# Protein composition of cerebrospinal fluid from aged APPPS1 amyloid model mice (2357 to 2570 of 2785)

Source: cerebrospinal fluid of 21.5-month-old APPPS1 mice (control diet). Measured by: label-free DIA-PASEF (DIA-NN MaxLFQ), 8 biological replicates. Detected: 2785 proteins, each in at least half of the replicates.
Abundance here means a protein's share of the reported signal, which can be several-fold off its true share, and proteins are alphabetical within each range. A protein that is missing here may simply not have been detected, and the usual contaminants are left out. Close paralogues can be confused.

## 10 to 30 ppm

| Gene | Protein name |
| --- | --- |
| Ahsa1 | Activator of 90 kDa heat shock protein ATPase homolog 1 |
| Ak3 | GTP:AMP phosphotransferase AK3, mitochondrial |
| Akr1c14 | 3-alpha-hydroxysteroid dehydrogenase type 1 |
| Aldh3a1 | Aldehyde dehydrogenase, dimeric NADP-preferring |
| Arfgap3 | ADP-ribosylation factor GTPase-activating protein 3 |
| B3gat3 | Galactosylgalactosylxylosylprotein 3-beta-glucuronosyltransferase 3 |
| Cbx3 | Chromobox protein homolog 3 |
| Cops2 | COP9 signalosome complex subunit 2 |
| Crim1 | Cysteine-rich motor neuron 1 protein |
| Ecpas | Proteasome adapter and scaffold protein ECM29 |
| Extl1 | Exostosin-like 1 |
| Gba1 | Lysosomal acid glucosylceramidase |
| Gfpt1 | Glutamine--fructose-6-phosphate aminotransferase [isomerizing] 1 |
| Hnrnph1 | Heterogeneous nuclear ribonucleoprotein H |
| Hook3 | Protein Hook homolog 3 |
| Ighv1-80 | Immunoglobulin heavy variable 1-80 |
| Igkv13-85 | Immunoglobulin kappa chain variable 13-85 |
| Igsf8 | Immunoglobulin superfamily member 8 |
| Impact | Protein IMPACT |
| Kpna4 | Importin subunit alpha-3 |
| Kyat1 | Kynurenine--oxoglutarate transaminase 1 |
| Loxl1 | Lysyl oxidase homolog 1 |
| Map1s | Microtubule-associated protein 1S |
| Mapk12 | Mitogen-activated protein kinase 12 |
| Myo1b | Unconventional myosin-Ib |
| Nhlrc3 | NHL repeat-containing protein 3 |
| Parp4 | Protein mono-ADP-ribosyltransferase PARP4 |
| Pde6d | Retinal rod rhodopsin-sensitive cGMP 3',5'-cyclic phosphodiesterase subunit delta |
| Pfdn1 | Prefoldin subunit 1 |
| Podxl2 | Podocalyxin-like protein 2 |
| Ppl | Periplakin |
| Ppp6c | Serine/threonine-protein phosphatase 6 catalytic subunit |
| Prkacb | cAMP-dependent protein kinase catalytic subunit beta |
| Prss35 | Inactive serine protease 35 |
| Psip1 | PC4 and SFRS1-interacting protein |
| Pygl | Glycogen phosphorylase, liver form |
| Rab10 | Ras-related protein Rab-10 |
| Sema4g | Semaphorin-4G |
| Slk | STE20-like serine/threonine-protein kinase |
| Snrnp70 | U1 small nuclear ribonucleoprotein 70 kDa |
| Snrpa | U1 small nuclear ribonucleoprotein A |
| Spag9 | C-Jun-amino-terminal kinase-interacting protein 4 |
| Spp2 | Secreted phosphoprotein 24 |
| Suclg2 | Succinate--CoA ligase [GDP-forming] subunit beta, mitochondrial |
| Tbc1d17 | TBC1 domain family member 17 |
| Tm9sf3 | Transmembrane 9 superfamily member 3 |
| Tnr | Tenascin-R |
| Trp53i11 | Tumor protein p53-inducible protein 11 |
| Vbp1 | Prefoldin subunit 3 |
| Vps11 | Vacuolar protein sorting-associated protein 11 homolog |
| Wdr37 | WD repeat-containing protein 37 |
| Wdr44 | WD repeat-containing protein 44 |

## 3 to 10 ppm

| Gene | Name |
| --- | --- |
| Abcf1 | ATP-binding cassette sub-family F member 1 |
| Abi3bp | ABI family member 3-binding protein |
| Acsbg1 | Long-chain-fatty-acid--CoA ligase ACSBG1 |
| Acsf2 | Medium-chain acyl-CoA ligase ACSF2, mitochondrial |
| Acsm3 | Acyl-coenzyme A synthetase ACSM3, mitochondrial |
| Adrm1 | Proteasomal ubiquitin receptor ADRM1 |
| Ago2 | Protein argonaute-2 |
| Akt1 | RAC-alpha serine/threonine-protein kinase |
| Akt2 | RAC-beta serine/threonine-protein kinase |
| Aldh1a7 | Aldehyde dehydrogenase, cytosolic 1 |
| Apob | Apolipoprotein B-100 |
| Apom | Apolipoprotein M |
| Arhgap17 | Rho GTPase-activating protein 17 |
| Arsk | Arylsulfatase K |
| Asrgl1 | Isoaspartyl peptidase/L-asparaginase |
| Ate1 | Arginyl-tRNA--protein transferase 1 |
| Atp2a1 | Sarcoplasmic/endoplasmic reticulum calcium ATPase 1 |
| Atp5pf | ATP synthase peripheral stalk subunit F6, mitochondrial |
| Atp6v1d | V-type proton ATPase subunit D |
| Babam2 | BRISC and BRCA1-A complex member 2 |
| Bles03 | UPF0696 protein C11orf68 homolog |
| Bmp3 | Bone morphogenetic protein 3 |
| Ca11 | Carbonic anhydrase-related protein 11 |
| Cbs | Cystathionine beta-synthase |
| Ccdc9 | Coiled-coil domain-containing protein 9 |
| Ccl8 | C-C motif chemokine 8 |
| Cd47 | Leukocyte surface antigen CD47 |
| Cd81 | CD81 antigen |
| Cdc42bpb | Serine/threonine-protein kinase MRCK beta |
| Chad | Chondroadherin |
| Chordc1 | Cysteine and histidine-rich domain-containing protein 1 |
| Chst12 | Carbohydrate sulfotransferase 12 |
| Clint1 | Clathrin interactor 1 |
| Cluh | Clustered mitochondria protein homolog |
| Commd2 | COMM domain-containing protein 2 |
| Commd3 | COMM domain-containing protein 3 |
| Cpne1 | Copine-1 |
| Crot | Peroxisomal carnitine O-octanoyltransferase |
| Csrp2 | Cysteine and glycine-rich protein 2 |
| Cxcl10 | C-X-C motif chemokine 10 |
| Dek | Protein DEK |
| Dennd10 | DENN domain-containing protein 10 |
| Dgcr2 | Integral membrane protein DGCR2/IDD |
| Diaph2 | Protein diaphanous homolog 2 |
| Dnah11 | Dynein, axonemal, heavy chain 11 |
| Dnajb4 | DnaJ homolog subfamily B member 4 |
| Dock11 | Dedicator of cytokinesis protein 11 |
| Dock5 | Dedicator of cytokinesis protein 5 |
| Dpp9 | Dipeptidyl peptidase 9 |
| Dpyd | Dihydropyrimidine dehydrogenase [NADP(+)] |
| Dynlrb1 | Dynein light chain roadblock-type 1 |
| Eif2ak2 | Interferon-induced, double-stranded RNA-activated protein kinase |
| Eif3k | Eukaryotic translation initiation factor 3 subunit K |
| Eif4a3 | Eukaryotic initiation factor 4A-III |
| Eipr1 | EARP and GARP complex-interacting protein 1 |
| Elmo2/Elmo1 | Engulfment and cell motility protein 2 |
| Elp2 | Elongator complex protein 2 |
| Enpp6 | Glycerophosphocholine cholinephosphodiesterase ENPP6 |
| Epb41l1 | Band 4.1-like protein 1 |
| Ergic1 | Endoplasmic reticulum-Golgi intermediate compartment protein 1 |
| Folr1 | Folate receptor alpha |
| Gatm | Glycine amidinotransferase, mitochondrial |
| Gbp7 | Guanylate-binding protein 7 |
| Gk | Glycerol kinase |
| Gphn | Gephyrin |
| Gsdma | Gasdermin-A |
| H2-K1 | H-2 class I histocompatibility antigen, K-B alpha chain |
| Hadhb | Trifunctional enzyme subunit beta, mitochondrial |
| Hddc2 | 5'-deoxynucleotidase HDDC2 |
| Hectd1 | E3 ubiquitin-protein ligase HECTD1 |
| Hnrnpul2 | Heterogeneous nuclear ribonucleoprotein U-like protein 2 |
| Hpca/Ncald | Neuron-specific calcium-binding protein hippocalcin |
| Ighv1-39 | Immunoglobulin heavy variable 1-39 |
| Ighv1-85 | Immunoglobulin heavy variable 1-85 |
| Ighv9-3 | Immunoglobulin heavy variable V9-3 |
| Igkv12-38 | Immunoglobulin kappa chain variable 12-38 |
| Igkv8-30 | Immunoglobulin kappa chain variable 8-30 |
| Jpt1 | Jupiter microtubule associated homolog 1 |
| Kif13b | Kinesin family member 13B |
| Kif2a | Kinesin-like protein KIF2A |
| Kyat3 | Kynurenine--oxoglutarate transaminase 3 |
| Llgl1 | Lethal(2) giant larvae protein homolog 1 |
| Lrfn2 | Leucine-rich repeat and fibronectin type-III domain-containing protein 2 |
| Luc7l2 | Putative RNA-binding protein Luc7-like 2 |
| Lztfl1 | Leucine zipper transcription factor-like protein 1 |
| Map7d1 | MAP7 domain-containing protein 1 |
| Mccc1 | Methylcrotonoyl-CoA carboxylase subunit alpha, mitochondrial |
| Me2 | NAD-dependent malic enzyme, mitochondrial |
| Mettl26 | Methyltransferase-like 26 |
| Mindy2 | Ubiquitin carboxyl-terminal hydrolase MINDY-2 |
| Mmut | Methylmalonyl-CoA mutase, mitochondrial |
| Mov10 | Putative helicase MOV-10 |
| Mtr | Methionine synthase |
| Mup21 | Major urinary protein 21 |
| Naa15 | N-alpha-acetyltransferase 15, NatA auxiliary subunit |
| Naa50 | N-alpha-acetyltransferase 50 |
| Nat2 | Arylamine N-acetyltransferase 2 |
| Nckap1 | Nck-associated protein 1 |
| Ndrg3 | Protein NDRG3 |
| Ngly1 | Peptide-N(4)-(N-acetyl-beta-glucosaminyl)asparagine amidase |
| Nipsnap3b | Protein NipSnap homolog 3B |
| Nras/Kras | GTPase NRas |
| Nt5c1a | Cytosolic 5'-nucleotidase 1A |
| Nt5c2 | Cytosolic purine 5'-nucleotidase |
| Nt5e | 5'-nucleotidase |
| Pank4 | 4'-phosphopantetheine phosphatase |
| Pccb | Propionyl-CoA carboxylase beta chain, mitochondrial |
| Pcdhac2 | Protocadherin alpha C2 |
| Pcolce2 | Procollagen C-endopeptidase enhancer 2 |
| Pdcd6 | Programmed cell death protein 6 |
| Pdgfa | Platelet-derived growth factor subunit A |
| Pip4k2c | Phosphatidylinositol 5-phosphate 4-kinase type-2 gamma |
| Pls1/Pls3 | Plastin-1 |
| Por | NADPH--cytochrome P450 reductase |
| Ppm1e | Protein phosphatase 1E |
| Ppp1r12c | Protein phosphatase 1 regulatory subunit 12C |
| Prkg1 | cGMP-dependent protein kinase 1 |
| Prpsap1 | Phosphoribosyl pyrophosphate synthase-associated protein 1 |
| Prpsap2 | Phosphoribosyl pyrophosphate synthase-associated protein 2 |
| Ptbp1 | Polypyrimidine tract-binding protein 1 |
| Pxdn | Peroxidasin homolog |
| Pxn | Paxillin |
| Rab5b | Ras-related protein Rab-5B |
| Rabep2 | Rab GTPase-binding effector protein 2 |
| Rbbp7 | Histone-binding protein RBBP7 |
| Rcc2 | Protein RCC2 |
| Rnf114 | E3 ubiquitin-protein ligase RNF114 |
| S100a16 | Protein S100-A16 |
| Scgb1c1 | Secretoglobin family 1C member 1 |
| Scn2b | Sodium channel regulatory subunit beta-2 |
| Sec22b | Vesicle-trafficking protein SEC22b |
| Setd3 | Actin-histidine N-methyltransferase |
| Sf1 | Splicing factor 1 |
| Sgsh | Heparan N-sulfatase |
| Sh3bgrl2 | SH3 domain-binding glutamic acid-rich-like protein 2 |
| Shpk | Sedoheptulokinase |
| Sirt5 | NAD-dependent protein deacylase sirtuin-5, mitochondrial |
| Slc7a11 | Cystine/glutamate transporter |
| Srsf4 | Serine/arginine-rich splicing factor 4 |
| Stk3 | Serine/threonine-protein kinase 3 |
| Strn | Striatin |
| Tbc1d15 | TBC1 domain family member 15 |
| Tkfc | Triokinase/FMN cyclase |
| Tnks1bp1 | 182 kDa tankyrase-1-binding protein |
| Tnpo3 | Transportin-3 |
| Tradd | Tumor necrosis factor receptor type 1-associated DEATH domain protein |
| Trappc1 | Trafficking protein particle complex subunit 1 |
| Tsg101 | Tumor susceptibility gene 101 protein |
| Twf2 | Twinfilin-2 |
| Txlna | Alpha-taxilin |
| U2af2 | Splicing factor U2AF 65 kDa subunit |
| Uaca | Uveal autoantigen with coiled-coil domains and ankyrin repeats |
| Uap1 | UDP-N-acetylhexosamine pyrophosphorylase |
| Ube2z | Ubiquitin-conjugating enzyme E2 Z |
| Uqcrh | Cytochrome b-c1 complex subunit 6, mitochondrial |
| Usp4 | Ubiquitin carboxyl-terminal hydrolase 4 |
| Usp7 | Ubiquitin carboxyl-terminal hydrolase 7 |
| Vdac2 | Non-selective voltage-gated ion channel VDAC2 |
| Vps35l | VPS35 endosomal protein-sorting factor-like |
| Wdr13 | WD repeat-containing protein 13 |
| Xylt1 | Xylosyltransferase 1 |
| Zranb2 | Zinc finger Ran-binding domain-containing protein 2 |